Ig-like domain-containing protein (A0A337SA19), Felis catus

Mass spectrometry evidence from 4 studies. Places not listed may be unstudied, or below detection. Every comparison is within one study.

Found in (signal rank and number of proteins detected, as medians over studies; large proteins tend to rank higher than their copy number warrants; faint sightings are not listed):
* urine | no. 33 of 200 (1 study)
* connective tissue | no. 120 of 1800 (1 study)
* blood serum | no. 130 of 1600 (1 study)
* adipose tissue | no. 110 of 350 (1 study)
* oocytes | no. 1000 of 3200 (1 study)
* skeletal muscle | no. 900 of 2100 (1 study)